**Proteome of juvenile rhesus macaque supramarginal gyrus (rows 1–257 of 6177)**

Cortex from the supramarginal gyrus of the parietal lobe was taken from female rhesus macaques about three years old. Proteins were quantified by data-independent acquisition mass spectrometry as part of a survey of tissues across the macaque lifespan.

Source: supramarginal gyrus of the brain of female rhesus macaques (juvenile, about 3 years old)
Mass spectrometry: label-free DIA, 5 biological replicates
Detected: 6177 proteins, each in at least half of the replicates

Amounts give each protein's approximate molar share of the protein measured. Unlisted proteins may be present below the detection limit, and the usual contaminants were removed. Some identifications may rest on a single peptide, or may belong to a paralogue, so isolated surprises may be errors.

rank	id	protein id	protein	share (%)
1	TUBB4B	I0FPV8	Tubulin beta chain	3.4
2	TUBB1	F6XQ37	Tubulin beta chain	2.9
3	PLP1	I0FH09	Myelin proteolipid protein	2.9
4	F7B0T9	F7B0T9		2.8
5	A0A1D5Q7K7	A0A1D5Q7K7		2.6
6	A0A1D5Q9B4	A0A1D5Q9B4		2.5
7	GAPDH	I2CWU4	Glyceraldehyde-3-phosphate dehydrogenase	1.8
8	A0A1D5QYI5	A0A1D5QYI5		1.6
9	MBP	A0A1D5QD23	Myelin basic protein	1.4
10	BASP1	H9ERL9	Brain abundant membrane attached signal protein 1	1.3
11	F6Y4T3	F6Y4T3		0.91
12	ATP1A2	H9FUV8	Sodium/potassium-transporting ATPase subunit alpha	0.88
13	A0A1D5QW32	A0A1D5QW32		0.87
14	ATP1B1	F7GY84	Sodium/potassium-transporting ATPase subunit beta	0.74
15	ATP5B	H9F6R4	ATP synthase subunit beta	0.71
16	LOC700393	A0A1D5Q1A5	Actin, cytoplasmic 1	0.7
17	PKM2	I0FSN6	Pyruvate kinase	0.7
18	GNB2	H9FT58	Guanine nucleotide-binding protein G(I)/G(S)/G(T) subunit beta-2	0.65
19	EGK_05375	G7NA62	Malate dehydrogenase	0.65
20	A0A1D5QAJ7	A0A1D5QAJ7		0.63
21	A0A1D5Q732	A0A1D5Q732		0.61
22	LOC722929	F7HTD6	Tubulin beta chain	0.6
23	CAMK2A	H9EMI1	calcium/calmodulin-dependent protein kinase	0.56
24	EGK_14422	G7MQH0	Tubulin beta chain	0.55
25	GPM6A	F7H2U5	Neuronal membrane glycoprotein M6-a	0.54
26	MDH2	G7MNY8	Malate dehydrogenase	0.53
27	TUBB4A	A0A1D5QPK0	Tubulin beta chain	0.53
28	F6SYJ3	F6SYJ3		0.52
29	H2AC12	A0A1D5QRS2	Histone H2A	0.52
30	ATP5F1A	A0A1D5QD91	ATP synthase subunit alpha	0.51
31	ENO2	F6X1V9	phosphopyruvate hydratase	0.5
32	GFAP	A0A1D5QDR4	Glial fibrillary acidic protein	0.49
33	THY1	F7EW76	Thy-1 membrane glycoprotein	0.48
34	TUBA4A	F6QRE8	Tubulin alpha chain	0.46
35	STXBP1	A0A1D5Q217	Syntaxin-binding protein 1	0.46
36	PEBP1	F5CI18	Phosphatidylethanolamine-binding protein 1	0.42
37	HSPA8	F6RLH5	Heat shock cognate 71 kDa protein	0.4
38	LOC694289	F6PUU7	Guanine nucleotide-binding protein G(s) subunit alpha	0.39
39	YWHAG	F6XLR8	14-3-3 protein gamma	0.38
40	F7HDP8	F7HDP8		0.38
41	GNAO1	F7GQC5	Guanine nucleotide-binding protein G(o) subunit alpha	0.37
42	EGK_20446	G7NR58	Synapsin-1	0.37
43	CNP	A0A1D5R6V1	2',3'-cyclic-nucleotide 3'-phosphodiesterase	0.35
44	HSP90AB1	F7GST0	Heat shock protein 90 alpha family class B member 1	0.34
45	UCHL1	A0A1D5RBB0	Ubiquitin carboxyl-terminal hydrolase	0.33
46	F6QAX2	F6QAX2	Tubulin beta chain	0.33
47	SYNGR1	A0A1D5Q8X0	Synaptogyrin 1	0.33
48	ATP1A1	F7HE84	Sodium/potassium-transporting ATPase subunit alpha	0.32
49	A0A1D5QBK7	A0A1D5QBK7		0.32
50	ENO1	I0FL72	phosphopyruvate hydratase	0.31
51	NME8	F6QHM5	Thioredoxin domain-containing protein 3	0.31
52	SLC1A2	F6QBZ7	Amino acid transporter	0.31
53	EGK_06583	G7NE40	Hemoglobin epsilon chain	0.3
54	EGK_11962	G7MJF1	Peptidyl-prolyl cis-trans isomerase	0.3
55	F6WHL1	F6WHL1		0.3
56	NRGN	F6THG0	Neurogranin	0.29
57	SYP	F6VGB3	Synaptophysin	0.29
58	GLUL	F7CAM5	Glutamine synthetase	0.28
59	A0A1D5R944	A0A1D5R944		0.27
60	LDHB	F7HQ10	L-lactate dehydrogenase	0.27
61	A0A1D5RDJ3	A0A1D5RDJ3		0.27
62	YWHAE	I0FUX3	14-3-3 protein epsilon	0.26
63	SNCB	F7H5X2	Beta-synuclein	0.26
64	MT-CO2	P98038	Cytochrome c oxidase subunit 2	0.26
65	GNB1	H9FT57	Guanine nucleotide-binding protein G(I)/G(S)/G(T) subunit beta-1	0.26
66	CFL1	A0A1D5QNJ4	Cofilin 1	0.26
67	SYN1	F6VRW8	Synapsin-1	0.26
68	SFN	G7MHX1	14-3-3 protein sigma	0.26
69	SOD1	H9FMP4	Superoxide dismutase [Cu-Zn]	0.25
70	A0A1D5R3S0	A0A1D5R3S0		0.25
71	GOT2	H9FT65	Aspartate aminotransferase	0.24
72	LDHA	F6R1N2	L-lactate dehydrogenase	0.24
73	SNCA	G7MTE2	Alpha-synuclein	0.24
74	SLC25A3	F6VER2	Solute carrier family 25 member 3	0.24
75	SYT1	F7GFB1	Synaptotagmin	0.24
76	EEF1A1	F7AW94	Elongation factor 1-alpha	0.24
77	H2BC10	A0A1D5RH28	Histone H2B	0.24
78	CLTC	A0A1D5R8V0	Clathrin heavy chain	0.23
79	TPI1	H9ZD06	Triosephosphate isomerase	0.23
80	A0A1D5QRV5	A0A1D5QRV5		0.23
81	PPP3CA	H9EP04	Serine/threonine-protein phosphatase	0.22
82	LOC710748	A0A1D5QT04	Histone H3	0.22
83	RAB1B	H9EQD3	small monomeric GTPase	0.22
84	MAPT	F6R387	Microtubule-associated protein	0.22
85	A0A1D5QP80	A0A1D5QP80		0.22
86	VDAC2	F7EV45	Non-selective voltage-gated ion channel VDAC2	0.22
87	ENO3	F7E3W2	Beta-enolase	0.2
88	TPPP	F6YD17	Tubulin polymerization-promoting protein	0.2
89	NCAM1	F6RM33	Neural cell adhesion molecule 1	0.2
90	UQCRC1	F6PJS7	Cytochrome b-c1 complex subunit 1, mitochondrial	0.2
91	RAB33B	F6PJJ4	small monomeric GTPase	0.2
92	RAB6A	H9EUM4	small monomeric GTPase	0.2
93	ARF1	F7H235	ADP-ribosylation factor	0.2
94	CRMP1	F7BMS3	Dihydropyrimidinase-related protein 1	0.2
95	F7HCG4	F7HCG4		0.2
96	A0A1D5QJ49	A0A1D5QJ49		0.19
97	GOT1	H9EVG6	Aspartate aminotransferase	0.19
98	A0A1D5QPJ7	A0A1D5QPJ7		0.19
99	ACO2	F7BKH7	Aconitate hydratase, mitochondrial	0.19
100	CYCS	G7MPT8	Cytochrome c	0.18
101	A0A1D5RD96	A0A1D5RD96		0.18
102	EGK_19775	G7N2A3	hexokinase	0.18
103	A0A1D5RIA2	A0A1D5RIA2		0.18
104	SLC1A3	A0A1D5Q6W9	Amino acid transporter	0.18
105	PSAP	F7F380	Prosaposin	0.18
106	CKMT1A	H9F1L5	Creatine kinase U-type, mitochondrial	0.18
107	NEFL	F7ED68	Neurofilament light polypeptide	0.17
108	PGK1	I0FSL5	Phosphoglycerate kinase	0.17
109	NSF	A0A1D5R978	Vesicle-fusing ATPase	0.17
110	SLC25A4	F6QA37	ADP/ATP translocase	0.17
111	SPTBN1	I0FIZ4	Spectrin beta chain	0.16
112	DONSON	F6S4N7	ATP synthase peripheral stalk subunit OSCP, mitochondrial	0.16
113	GDI1	F7FLQ1	Rab GDP dissociation inhibitor	0.16
114	ATP6V1B2	F7GLJ4	Vacuolar proton pump subunit B	0.16
115	MOG	F7CI13	Myelin-oligodendrocyte glycoprotein	0.16
116	A0A1D5R4U5	A0A1D5R4U5		0.16
117	F7HJS5	F7HJS5		0.15
118	TRAP1	F7EHQ6	Heat shock protein 75 kDa, mitochondrial	0.15
119	INA	F7DY27	Vimentin	0.15
120	RAC1	H9ZBW3	small monomeric GTPase	0.15
121	YWHAB	F6XFG9	14-3-3 protein beta/alpha	0.15
122	MAP2	F6Y384	Microtubule-associated protein	0.15
123	SEPT7	H9YUE5	Septin	0.15
124	A0A1D5QMZ9	A0A1D5QMZ9		0.15
125	I2CYA0	I2CYA0		0.15
126	A0A1D5QGY4	A0A1D5QGY4		0.15
127	SNAP25	G7N2Y7	Multifunctional fusion protein	0.14
128	NME2	F7H6X2	Nucleoside diphosphate kinase	0.14
129	CALM3	F7F3L5	EF-hand calcium-binding domain-containing protein 11	0.14
130	ATP6V0A1	F7FMM0	V-type proton ATPase subunit a	0.14
131	F6SAK8	F6SAK8		0.14
132	A0A1D5QCV8	A0A1D5QCV8		0.14
133	MT1G	H9FUP5	Metallothionein	0.14
134	COX5A	G7MYC6	Cytochrome c oxidase subunit 5A, mitochondrial	0.14
135	VSNL1	G7N9F6	Visinin-like protein 1	0.13
136	ATP6V0D1	A0A1D5RDE4	V-type proton ATPase subunit	0.13
137	STX1A	A0A1D5QEM1	Syntaxin-1A	0.13
138	CS	G7N7C4	Citrate synthase	0.13
139	A0A1D5RC92	A0A1D5RC92		0.13
140	VDAC3	H9EMH4	Non-selective voltage-gated ion channel VDAC3	0.13
141	A0A1D5QBY1	A0A1D5QBY1		0.13
142	GDI2	F6XQP2	Rab GDP dissociation inhibitor	0.13
143	PRDX2	G7NLB5	Peroxiredoxin-2	0.13
144	TUBA8	H9FB88	Tubulin alpha chain	0.13
145	SYN2	F6TA37	Synapsin-2	0.13
146	SEPTIN5	I0FSR0	Septin	0.13
147	YWHAH	F6RIX6	14-3-3 protein eta	0.13
148	ARHGEF11	G7ME17	Rho guanine nucleotide exchange factor 11	0.12
149	FANCI	F6VGH7	FA complementation group I	0.12
150	SIRPA	H9FQ76	Tyrosine-protein phosphatase non-receptor type substrate 1	0.12
151	EGK_13841	G7MLM6	Heterogeneous nuclear ribonucleoproteins A2/B1	0.12
152	EGK_17828	G7MVX9	Isocitrate dehydrogenase [NADP]	0.12
153	LOC705178	F6V7Y3	Cytochrome b-c1 complex subunit Rieske, mitochondrial	0.12
154	PRDX5	H9H3L9	Peroxiredoxin-5	0.12
155	A0A1D5RAL5	A0A1D5RAL5		0.12
156	A0A1D5QZP3	A0A1D5QZP3		0.11
157	NDUFA4	G7MLT0	Cytochrome c oxidase subunit NDUFA4	0.11
158	YWHAQ	F7DW30	14-3-3 protein theta	0.11
159	PGAM1	F7GGM3	Phosphoglycerate mutase	0.11
160	COX6B1	Q53CG4	Cytochrome c oxidase subunit 6B1	0.11
161	ACTA2	F6UA54	Actin, cytoplasmic 1	0.11
162	PER1	A0A1I7Q485	Period circadian regulator 1	0.11
163	F7B4B7	F7B4B7		0.11
164	SLC25A6	H9EM10	ADP/ATP translocase	0.11
165	PRDX6	F7F6H0	Peroxiredoxin-6	0.1
166	NPTN	H9FAQ0	Neuroplastin	0.1
167	BCAN	H9FYA2	Brevican core protein	0.1
168	RPS27A	F6Q836	Ubiquitin-ribosomal protein eS31 fusion protein	0.1
169	TAGLN3	G7MK53	Transgelin	0.1
170	STX1B	F7DNS6	Syntaxin-1B	0.1
171	FSCN1	F7EX32	Fascin	0.1
172	SYNGR3	H9EP48	Synaptogyrin	0.098
173	RAB3C	F7CYU0	Ras-related protein Rab-3	0.098
174	SEPT8	H9Z6T9	Septin	0.097
175	CNTN1	F7H8N0	Contactin-1	0.097
176	F7GI48	F7GI48		0.096
177	MAL2	F6ZLH9	Mal, T cell differentiation protein 2	0.095
178	F7G702	F7G702		0.094
179	SNAP91	F6VKT2	Clathrin coat assembly protein AP180	0.093
180	F7EW39	F7EW39		0.093
181	F7HI62	F7HI62	Microtubule-associated proteins 1A/1B light chain 3B	0.093
182	AKR1C1	H9FQN9	Aldo-keto reductase family 1 member C1	0.091
183	AMPH	A0A1D5QQK8	Amphiphysin	0.09
184	CEND1	F6QDS4	Cell cycle exit and neuronal differentiation protein 1	0.09
185	TNR	F6QQZ0	Tenascin-R	0.09
186	ATP6	A0A088CFX3	ATP synthase subunit a	0.09
187	RTN4	H9YXD4	Reticulon	0.089
188	PACSIN1	G7MRS0	Protein kinase C and casein kinase substrate in neurons protein 1	0.089
189	NDUFS1	A0A1D5Q8E8	NADH-ubiquinone oxidoreductase 75 kDa subunit, mitochondrial	0.088
190	HNRNPK	F6VJH6	Heterogeneous nuclear ribonucleoprotein K	0.088
191	PATJ	A0A1D5QRJ6	InaD-like protein	0.087
192	UBE2N	H9FZA7	E2 ubiquitin-conjugating enzyme	0.086
193	EGK_07541	G7NFA9	Clathrin light chain	0.086
194	ATP2B1	F7E3S4	Calcium-transporting ATPase	0.085
195	EGK_17651	G7MY48	Pyruvate kinase	0.085
196	COX6C	F7HLV2	Cytochrome c oxidase subunit 6C	0.084
197	ATP6V1A	F7HT50	V-type proton ATPase catalytic subunit A	0.084
198	HSPCA	Q3YAP6	Heat shock 90kDa protein 1, alpha	0.083
199	A0A1D5Q5I8	A0A1D5Q5I8		0.082
200	GSTP1	H9Z845	Glutathione S-transferase	0.081
201	A0A1D5Q193	A0A1D5Q193		0.081
202	A0A1D5QKD3	A0A1D5QKD3		0.081
203	TPM3	H9EN02	Tropomyosin alpha-3 chain isoform 4	0.079
204	CADM2	A0A1D5QTE1	Cell adhesion molecule 2	0.079
205	ANXA6	H9YVM9	Annexin	0.078
206	EGK_20188	G7N1F0	Dihydropyrimidinase-related protein 4	0.078
207	AP2M1	H9FPP5	AP-2 complex subunit mu	0.078
208	HSPD1	H9FTU5	60 kDa heat shock protein, mitochondrial	0.077
209	PCMT1	F7GFV8	Protein-L-isoaspartate O-methyltransferase	0.077
210	SOD2	H9EUV0	Superoxide dismutase	0.075
211	UQCRC2	F6QWF3	Ubiquinol-cytochrome c reductase core protein II	0.075
212	SV2A	G7MGF6	Synaptic vesicle glycoprotein 2A	0.074
213	A0A1D5QFN7	A0A1D5QFN7		0.074
214	SNCG	G7N202	Gamma-synuclein	0.074
215	PPP2CB	F7HSM1	Serine/threonine-protein phosphatase	0.073
216	EGK_00555	F7GY61	ADP-ribosylhydrolase ARH3	0.073
217	GPI	F6TLQ6	Glucose-6-phosphate isomerase	0.073
218	DNM3	F7FCG5	Dynamin-3	0.073
219	TUFM	F7ELD6	Elongation factor Tu	0.073
220	DNM2	I2CY05	Dynamin-2	0.073
221	AKR1D1	A0A1D5RJH1	Aldo-keto reductase family 1 member D1	0.072
222	HPCA	F7HSC9	Neuron-specific calcium-binding protein hippocalcin	0.072
223	UQCRQ	F6RLW7	Cytochrome b-c1 complex subunit 8	0.07
224	PYGM	F6Z728	Alpha-1,4 glucan phosphorylase	0.069
225	SEPTIN11	A0A1D5QBP6	Septin	0.069
226	F7GMW9	F7GMW9		0.068
227	A0A1D5R3V0	A0A1D5R3V0		0.067
228	ATP2B2	F7HU69	Calcium-transporting ATPase	0.066
229	EGK_17426	G7MX09	Microtubule associated protein 1A	0.066
230	LSAMP	F7FED6	Limbic system associated membrane protein	0.066
231	F7EGP4	F7EGP4		0.066
232	NDUFV1	G7NBW8	NADH dehydrogenase [ubiquinone] flavoprotein 1, mitochondrial	0.066
233	DDAH1	F7HB67	Dimethylarginine dimethylaminohydrolase 1	0.064
234	GLUD1	H9Z7V8	Glutamate dehydrogenase 1, mitochondrial	0.064
235	STK11	F7ERL9	ATP synthase F(1) complex subunit delta, mitochondrial	0.064
236	ATP5PD	F6PTT2	ATP synthase peripheral stalk subunit d	0.063
237	F7EZT6	F7EZT6		0.063
238	RAN	A0A1D5Q7K4	GTP-binding nuclear protein Ran	0.063
239	AP2B1	H9FQN1	AP complex subunit beta	0.063
240	AP2S1	A0A1D5QDS7	AP-2 complex subunit sigma	0.063
241	CD47	F7A802	Leukocyte surface antigen CD47	0.062
242	A0A1D5QP73	A0A1D5QP73		0.061
243	A0A1D5QWZ3	A0A1D5QWZ3		0.061
244	SUCLA2	H9EWH0	Succinate--CoA ligase [ADP-forming] subunit beta, mitochondrial	0.06
245	SEPTIN6	F6TJ60	Septin	0.06
246	NFASC	F6V3E9	Neurofascin	0.06
247	TXN	F6RHG3	Thioredoxin	0.06
248	EGK_14078	G7MM76	Receptor-type tyrosine-protein phosphatase zeta	0.06
249	DLAT	F6ZQ28	Dihydrolipoamide acetyltransferase component of pyruvate dehydrogenase complex	0.059
250	ATP2A2	A0A1D5Q794	Calcium-transporting ATPase	0.059
251	LOC114669858	F7B6Y1	Creatine kinase U-type, mitochondrial	0.058
252	EPB41L3	G7NKD7	Band 4.1-like protein 3	0.058
253	HSPA1B	G7MRK7	Heat shock 70 kDa protein 1A/1B	0.057
254	CAP2	H9FNR6	Adenylyl cyclase-associated protein	0.057
255	EGK_17166	G7MU17	Clathrin light chain	0.056
256	F7CWR5	F7CWR5		0.056
257	HPCAL4	G7MG96	Hippocalcin-like protein 4	0.056

Tubulins, the myelin proteins PLP1, MBP and CNP, GFAP, and neuronal proteins such as synapsin-1, syntaxin-binding protein 1 and CaMKII alpha dominate, as expected for cortical grey and white matter.